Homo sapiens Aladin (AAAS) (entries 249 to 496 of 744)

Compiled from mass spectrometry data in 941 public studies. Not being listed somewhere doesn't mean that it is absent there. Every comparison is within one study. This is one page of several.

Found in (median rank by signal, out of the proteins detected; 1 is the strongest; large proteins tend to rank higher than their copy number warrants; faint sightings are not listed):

* THP-1 macrophages (Homo sapiens with Vaccinia virus); no. 2400 of 7200 (1 study)
* iPSC-derived endothelial cells; no. 2400 of 6700 (1 study)
* cholangiocytes; no. 2500 of 7500 (1 study)
* OCI-AML3 cells; no. 1900 of 4300 (3 studies, 1100 to 2800)
* DLD-1 cells; no. 1800 of 3800 (9 studies, middle half 1700 to 2000)
* gastric cancer cell lines; no. 2500 of 7500 (1 study)
* MOLT-4 cells; no. 2200 of 5600 (2 studies, 2000 to 2300)
* NB4 cells; no. 2000 of 4900 (2 studies, 1900 to 2200)
* DAOY cells; no. 2200 of 5900 (2 studies, 1500 to 2900)
* SK-N-BE(2)-C cells; no. 2000 of 4700 (1 study)
* MM.1S cells; no. 2400 of 6900 (4 studies, 2000 to 3500)
* medulloblastoma tumor; no. 2600 of 8300 (1 study)
* liver sinusoidal endothelial cells; no. 2400 of 6800 (1 study)
* enteroids; no. 2300 of 6300 (1 study)
* U251 cells; no. 2100 of 5400 (3 studies, 1800 to 3100)
* U937 cells; no. 2100 of 5400 (6 studies, 1400 to 2300)
* induced neurons; no. 2200 of 5900 (5 studies, 1400 to 3900)
* ovarian tumor; no. 2500 of 7300 (3 studies, 1800 to 2600)
* Caco-2 cells; no. 2100 of 5200 (5 studies, 780 to 2900)
* iPSC-derived cardiomyocytes; no. 2300 of 6200 (5 studies, 550 to 4000)
* granulosa cells; no. 2100 of 5200 (2 studies, 2000 to 2300)
* A431 cells; no. 2600 of 7900 (3 studies, 610 to 2700)
* KM12 cells; no. 2200 of 5500 (2 studies, 1400 to 2900)
* TIG-3 cells; no. 2400 of 6700 (1 study)
* Jurkat cells; no. 2400 of 6500 (12 studies, middle half 2000 to 2500)
* OCI-AML5 cells; no. 2300 of 5900 (1 study)
* OVSAHO cells; no. 2100 of 5000 (1 study)
* GAMG cells; no. 2500 of 7000 (2 studies, 2200 to 2700)
* colorectal adenoma; no. 2100 of 5200 (2 studies, 2100 to 2200)
* A549-hACE2 cells; no. 2400 of 6700 (1 study)
* HBEC3-KT cells; no. 2000 of 4600 (1 study)
* MCF-7 cells; no. 2400 of 6400 (21 studies, middle half 1600 to 2800)
* colon organoids; no. 2200 of 5400 (2 studies, 2100 to 2300)
* cerebral organoids; no. 2500 of 6800 (5 studies, 1100 to 3100)
* MIA PaCa-2 cells; no. 2300 of 6100 (8 studies, middle half 1100 to 2700)
* iPSC-derived dopaminergic neurons; no. 2800 of 8800 (1 study)
* U1 cells (Homo sapiens with Human immunodeficiency virus 1); no. 2400 of 6400 (1 study)
* skin; no. 2100 of 5000 (2 studies, 1800 to 2500)
* T-ALL cells; no. 2600 of 7500 (1 study)
* ME-1 cells; no. 2300 of 5800 (1 study)
* SW1990 cells; no. 2500 of 7000 (1 study)
* HepG2 cells; no. 2400 of 6200 (19 studies, middle half 2000 to 2800)
* NIH:OVCAR-3 cells; no. 2100 of 4900 (1 study)
* KURAMOCHI cells; no. 2200 of 5100 (1 study)
* colon; no. 2300 of 5600 (2 studies, 1300 to 3300)
* lymphoblastoid cells; no. 1800 of 3600 (2 studies, 1500 to 2200)
* ACH-3P cells; no. 1600 of 2600 (1 study)
* MV4-11 cells; no. 2400 of 6300 (6 studies, 1500 to 3200)
* urothelial tumor cells; no. 1900 of 3700 (1 study)
* Huh-7 Lunet cells; no. 1600 of 2700 (1 study)
* U2OS cells; no. 2200 of 5000 (19 studies, middle half 2000 to 2600)
* heart; no. 1600 of 2800 (1 study)
* LS174T cells; no. 2100 of 4700 (2 studies, 1900 to 2400)
* HEK293T cells (Homo sapiens with Severe acute respiratory syndrome coronavirus 2); no. 2300 of 5200 (1 study)
* dentate gyrus; no. 2200 of 4900 (1 study)
* MelJuSo cells; no. 2200 of 5000 (2 studies, 1800 to 2600)
* Mast97 cells; no. 2900 of 8700 (1 study)
* A549 cells (Homo sapiens with Influenza A virus); no. 2600 of 7100 (4 studies, 2400 to 3000)
* telencephalic organoids; no. 2400 of 5900 (1 study)
* BT-474 cells; no. 2300 of 5600 (3 studies, 2000 to 2500)
* limbal epithelial stem cells; no. 2000 of 4100 (1 study)
* cerebellum; no. 1700 of 2900 (1 study)
* MKL-1 cells (Homo sapiens with Merkel cell polyomavirus); no. 2000 of 3900 (1 study)
* KMS-34 cells; no. 2200 of 4700 (1 study)
* BLM cells; no. 2800 of 7700 (1 study)
* HFF-1 cells; no. 2300 of 5400 (3 studies, 1400 to 3600)
* LS1034 cells; no. 2800 of 7900 (1 study)
* KG-1 cells; no. 2500 of 6000 (1 study)
* TT cells; no. 2900 of 8100 (1 study)
* chronic lymphocytic leukemia cells; no. 2000 of 3800 (3 studies, 1400 to 2600)
* aortic endothelial cells; no. 3000 of 8600 (1 study)
* SKM-1 cells; no. 2500 of 6000 (1 study)
* HD-MB03 cells; no. 2100 of 4300 (2 studies, 2100 to 2200)
* SKOV3-IP1 cells; no. 2500 of 6300 (1 study)
* intestine; no. 1600 of 2600 (1 study)
* colon mucosa; no. 2000 of 3700 (2 studies, 1700 to 2200)
* kidney endothelial cells; no. 3000 of 8500 (1 study)
* intestinal epithelial cell monolayers; no. 2400 of 5500 (1 study)
* hTERT RPE-1 cells; no. 2700 of 7100 (3 studies, 2200 to 3000)
* BT-20 cells; no. 2900 of 8100 (1 study)
* CaOV3 cells; no. 2300 of 5000 (1 study)
* umbilical vein endothelial cells; no. 2500 of 5900 (3 studies, 1000 to 2600)
* monocytes; no. 1700 of 2800 (1 study)
* rectal cancer; no. 2100 of 4000 (1 study)
* HUVEC; no. 2600 of 6500 (5 studies, 2300 to 2900)
* SK-N-BE(2) cells; no. 2600 of 6600 (2 studies, 1900 to 3400)
* SIG-M5 cells; no. 2500 of 5800 (1 study)
* NALM-6 cells; no. 3000 of 8100 (1 study)
* THP-1 cells (Homo sapiens with Semliki Forest virus); no. 2300 of 4900 (1 study)
* SW48 cells; no. 1900 of 3400 (1 study)
* HMy2.C1R cells; no. 2900 of 7700 (1 study)
* pancreatic stellate cells; no. 2100 of 4200 (1 study)
* circulating osteoprogenitor cells; no. 1800 of 2900 (1 study)
* brainstem organoids; no. 1800 of 3000 (1 study)
* iPSC-derived neurons; no. 2700 of 6800 (6 studies, 1300 to 4400)
* lung endothelial cells; no. 3100 of 8500 (1 study)
* brain microvascular endothelial cells; no. 2300 of 4900 (5 studies, 1900 to 2500)
* Caco-2 cells (Homo sapiens with Severe acute respiratory syndrome coronavirus 2); no. 2400 of 5200 (3 studies, 2100 to 2600)
* SD-1 cells; no. 2500 of 5700 (1 study)
* head and neck squamous cell carcinoma tumor; no. 3200 of 9200 (1 study)
* CD8+ T cells; no. 1700 of 2600 (1 study)
* craniopharyngioma; no. 2000 of 3600 (1 study)
* N/TERT keratinocytes; no. 2300 of 4700 (1 study)
* KG-1a cells; no. 2600 of 6000 (1 study)
* CCRF-CEM cells; no. 2000 of 3600 (1 study)
* HFF-1 cells (Homo sapiens with Monkeypox virus); no. 1900 of 3000 (1 study)
* HCCLM3 cells; no. 2600 of 5800 (1 study)
* NCH82 cells; no. 1700 of 2600 (1 study)
* NB1 cells; no. 3100 of 8300 (2 studies, 2700 to 3500)
* UPMM3 cells; no. 1900 of 3200 (1 study)
* astrocytes; no. 2200 of 4000 (2 studies, 1600 to 2700)
* cardiac organoids; no. 2400 of 5000 (2 studies, 2200 to 2700)
* lung adenocarcinoma cells; no. 2900 of 7100 (2 studies, 2400 to 3300)
* MM6 cells; no. 2600 of 5900 (1 study)
* KCNR cells; no. 3200 of 8700 (1 study)
* K029A cells; no. 2800 of 6600 (1 study)
* PL-21 cells; no. 2600 of 5700 (1 study)
* HepAD38 cells; no. 2300 of 4400 (1 study)
* low-grade serous ovarian carcinoma cell lines; no. 2500 of 5500 (1 study)
* SK-OV-3 cells; no. 2400 of 4900 (2 studies, 2100 to 2700)
* A-498 cells; no. 3000 of 7400 (1 study)
* EOL-1 cells; no. 2600 of 5900 (1 study)
* HK-2 cells; no. 2300 of 4600 (2 studies, 1700 to 3000)
* neural progenitor cells; no. 3000 of 7300 (3 studies, 1700 to 4100)
* MCF7-TR cells; no. 1900 of 3100 (1 study)
* P12-ICHIKAWA cells; no. 2000 of 3300 (1 study)
* monocytes (Homo sapiens with Zika virus); no. 1900 of 2800 (1 study)
* skin organoid epidermis; no. 2900 of 7100 (1 study)
* 1BR3-hTERT cells; no. 3000 of 7400 (1 study)
* cultured breast cell line; no. 2900 of 6900 (1 study)
* MUTZ-3 cells; no. 2300 of 4200 (1 study)
* HFF-1 cells (Homo sapiens with Human betaherpesvirus 5); no. 2500 of 5100 (1 study)
* JeKo-1 cells; no. 2600 of 5500 (1 study)
* epidermal keratinocytes; no. 2000 of 3400 (2 studies, 1600 to 2400)
* leukemic stem/progenitor cells; no. 3100 of 7800 (1 study)
* THP-1 macrophages; no. 2500 of 5200 (6 studies, 1600 to 2900)
* AsPC-1 cells; no. 2600 of 5300 (2 studies, 2400 to 2700)
* MEG-01 cells; no. 3000 of 7300 (2 studies, 2300 to 3700)
* VCaP cells; no. 2800 of 6300 (2 studies, 2600 to 3000)
* iPSC-derived retinal pigment epithelium; no. 3100 of 7600 (1 study)
* C-28/I2 cells; no. 2200 of 3800 (1 study)
* bone marrow plasma cells; no. 2500 of 4900 (2 studies, 2400 to 2700)
* cancer-associated fibroblasts; no. 2900 of 6700 (2 studies, 2800 to 3000)
* Panc-1 cells; no. 2900 of 6600 (5 studies, 2400 to 3400)
* mobilized peripheral blood CD34+ cells; no. 3300 of 8300 (1 study)
* colorectal tumor; no. 2800 of 6100 (3 studies, 1100 to 4700)
* H1792 cells; no. 1900 of 2900 (1 study)
* memory T cells; no. 2700 of 5500 (1 study)
* HPAF-II cells; no. 2500 of 4900 (1 study)
* melanoma; no. 3100 of 7400 (2 studies, 2200 to 4000)
* exocrine pancreas parenchyma; no. 2800 of 5900 (1 study)
* glioblastoma cells; no. 2900 of 6400 (5 studies, 1100 to 3800)
* ARPE-19 cells; no. 2900 of 6600 (2 studies, 2400 to 3500)
* liver endothelial cells; no. 3300 of 8400 (1 study)
* WM239A cells; no. 3100 of 7200 (1 study)
* hepatocytes; no. 2600 of 5100 (3 studies, 2600 to 3200)
* CD4+CCR6+ T cells; no. 2500 of 5000 (1 study)
* A549 cells (Homo sapiens with Influenza B virus); no. 2600 of 5300 (1 study)
* Expi293F cells; no. 2100 of 3400 (1 study)
* dermal fibroblasts; no. 2900 of 6400 (3 studies, 2400 to 3500)
* PEER cells; no. 2100 of 3400 (1 study)
* cortical organoids; no. 2500 of 4900 (4 studies, 1900 to 3500)
* meibomian gland carcinoma cells; no. 2200 of 3800 (1 study)
* T cells; no. 2400 of 4200 (4 studies, 1700 to 2600)
* A549 cells (Homo sapiens with Severe acute respiratory syndrome coronavirus 2); no. 2500 of 4500 (3 studies, 2300 to 2500)
* blood outgrowth endothelial cells; no. 3300 of 8300 (1 study)
* astrocytes (Homo sapiens with Human immunodeficiency virus 1 with Severe acute respiratory syndrome coronavirus 2); no. 2700 of 5600 (1 study)
* MOLT-16 cells; no. 2100 of 3400 (1 study)
* A549-ACE2 cells (Homo sapiens with Severe acute respiratory syndrome coronavirus 2); no. 2700 of 5400 (2 studies, 2400 to 3000)
* LM2 cells; no. 3200 of 7400 (1 study)
* Mono-Mac-6 cells; no. 2900 of 6000 (1 study)
* CD34+ bone marrow cells; no. 2400 of 4100 (1 study)
* stem cell-derived cardiomyocyte aggregates; no. 2300 of 4000 (1 study)
* KARPAS-45 cells; no. 2200 of 3400 (1 study)
* BxPC-3 cells; no. 2200 of 3400 (2 studies)
* MEL202 R625G-DEG cells; no. 3300 of 7900 (1 study)
* SNU-387 cells; no. 3000 of 6300 (2 studies, 2700 to 3300)
* CD4+ CAR-T cells; no. 2700 of 5100 (1 study)
* tumor; no. 3000 of 6200 (1 study)
* Capan-2 cells; no. 2600 of 4900 (1 study)
* RPTEC/TERT1 cells; no. 2400 of 4000 (1 study)
* LOUCY cells; no. 2300 of 3600 (1 study)
* pancreatic duct-like organoids; no. 2700 of 5000 (2 studies, 2600 to 2700)
* liver metastasis; no. 3200 of 7000 (1 study)
* SCC-25 cells; no. 2200 of 3300 (1 study)
* cardiac endothelial cells; no. 3500 of 8400 (1 study)
* OVCAR-8 cells; no. 3000 of 6300 (2 studies, 2200 to 3900)
* pericytes; no. 3100 of 6500 (1 study)
* astrocytes (Homo sapiens with Severe acute respiratory syndrome coronavirus 2); no. 2900 of 5600 (1 study)
* colon cancer cells; no. 3000 of 6100 (1 study)
* UPMD2 cells; no. 2200 of 3200 (1 study)
* ovarian clear cell carcinoma cells; no. 3000 of 6100 (1 study)
* SK-N-SH cells (Homo sapiens with Japanese encephalitis virus); no. 2200 of 3200 (1 study)
* bone marrow mesenchymal stromal cells; no. 2700 of 4800 (2 studies, 2400 to 2900)
* low-density neutrophils; no. 2200 of 3200 (1 study)
* iPSC-derived midbrain progenitor cells; no. 3200 of 6700 (1 study)
* SK-N-SH cells; no. 2200 of 3300 (1 study)
* A549-ACE2 cells; no. 2900 of 5400 (2 studies, 2400 to 3300)
* adrenal gland; no. 3200 of 6900 (2 studies, 2600 to 3900)
* Huh7 xenograft tumor (Homo sapiens with Mus musculus); no. 2600 of 4400 (1 study)
* HSB-2 cells; no. 2200 of 3300 (1 study)
* placenta barrier model; no. 3300 of 7000 (1 study)
* iPSC-derived neuronal cells; no. 3400 of 7600 (1 study)
* neuroblastoma cells; no. 2400 of 3800 (1 study)
* ALL-SIL cells; no. 2300 of 3300 (1 study)
* cultured adipocytes; no. 3000 of 6000 (1 study)
* SK-HEP-1 cells; no. 2400 of 3600 (1 study)
* HPB-ALL cells; no. 2200 of 3200 (1 study)
* RKO cells; no. 3200 of 6500 (6 studies, 2300 to 4800)
* lung; no. 3700 of 8800 (3 studies, 1800 to 4700)
* SeAx cells; no. 2300 of 3500 (1 study)
* HPNE cells; no. 2800 of 4900 (1 study)
* naive T cells; no. 2900 of 5400 (1 study)
* fibroblasts; no. 3300 of 7000 (4 studies, 1100 to 4000)
* OV81.2 cells; no. 3400 of 7200 (1 study)
* low-grade serous ovarian cancer cells; no. 2300 of 3400 (1 study)
* iPSC-derived astrocytes; no. 3300 of 6800 (4 studies, 3100 to 4100)
* HEL cells; no. 3000 of 5500 (1 study)
* HaCaT cells (Homo sapiens with Human alphaherpesvirus 1); no. 3200 of 6600 (1 study)
* MAST109 cells; no. 3700 of 8700 (1 study)
* A549-ACE2 cells (Homo sapiens with Severe acute respiratory syndrome-related coronavirus); no. 3000 of 5700 (1 study)
* pancreatic stroma; no. 2900 of 5300 (1 study)
* prostate cancer organoids; no. 3400 of 7100 (1 study)
* AGS cells; no. 2900 of 5300 (3 studies, 2700 to 3200)
* cancer cell lines; no. 3400 of 6900 (2 studies, 2400 to 4300)
* kidney; no. 2700 of 4500 (1 study)
* A431/CCKBR cells; no. 2400 of 3500 (1 study)
* liver; no. 2800 of 4800 (6 studies, 1100 to 5200)
* endothelial colony forming cells; no. 3800 of 8300 (1 study)
* hepatic stellate cells; no. 3300 of 6400 (1 study)
* iPSC-derived cardioids; no. 2800 of 4600 (1 study)
* 143B cells; no. 2800 of 4500 (1 study)
* thoracic aorta; no. 3400 of 6800 (1 study)
* synovial fibroblasts; no. 3200 of 6000 (1 study)
* keratinocytes; no. 2700 of 4200 (2 studies, 2700 to 2800)
* colon goblet cells; no. 3400 of 6800 (1 study)
* embryoid bodies; no. 3600 of 7200 (1 study)
* pleura; no. 3200 of 5500 (1 study)
* vertebra bone marrow; no. 3100 of 5400 (1 study)
* exocrine pancreas; no. 3500 of 6700 (1 study)
* double-positive cells; no. 3300 of 5800 (1 study)
* KGN cells; no. 2800 of 4200 (2 studies, 2400 to 3200)
* peripheral blood leukocytes; no. 2800 of 4100 (1 study)
* pericytes (Homo sapiens with Human immunodeficiency virus 1 with Severe acute respiratory syndrome coronavirus 2); no. 3500 of 6500 (1 study)
* LNCaP AI cells; no. 3600 of 6700 (1 study)
* neurons; no. 3300 of 5800 (1 study)
* pericytes (Homo sapiens with Severe acute respiratory syndrome coronavirus 2); no. 3500 of 6500 (1 study)
* skin fibroblasts; no. 3500 of 6300 (2 studies, 1500 to 5500)